Bacteroides thetaiotaomicron 5-nitroimidazole antibiotic resistance protein (BT_3078)

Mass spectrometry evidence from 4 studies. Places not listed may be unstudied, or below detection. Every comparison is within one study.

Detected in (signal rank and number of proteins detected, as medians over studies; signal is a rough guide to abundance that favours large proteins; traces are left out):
- cultured cells | no. 1000 of 1900 (3 studies, 780 to 1200)

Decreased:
- Bacteroides thetaiotaomicron grown anaerobically in mGAM medium | co-culture with Agathobacter rectalis vs mono-culture | 2.4-fold (n=4)
- whole cells of Bacteroides thetaiotaomicron VPI-5482 | rokA (glucokinase) deletion vs wild type | 1.6-fold (n=5)